# Translationally-controlled tumor protein homolog (TCTP), Solanum lycopersicum

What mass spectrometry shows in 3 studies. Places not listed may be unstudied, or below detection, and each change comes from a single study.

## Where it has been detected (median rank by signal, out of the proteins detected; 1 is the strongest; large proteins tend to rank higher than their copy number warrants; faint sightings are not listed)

• xylem sap | rank 230 of 340 (1 study)
• xylem sap (Solanum lycopersicum with Fusarium oxysporum) | rank 240 of 360 (1 study)
• stamen | rank 580 of 2100 (1 study)

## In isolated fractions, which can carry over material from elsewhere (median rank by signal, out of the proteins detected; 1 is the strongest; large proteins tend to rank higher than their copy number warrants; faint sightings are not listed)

• phloem exudate | rank 66 of 1900 (1 study)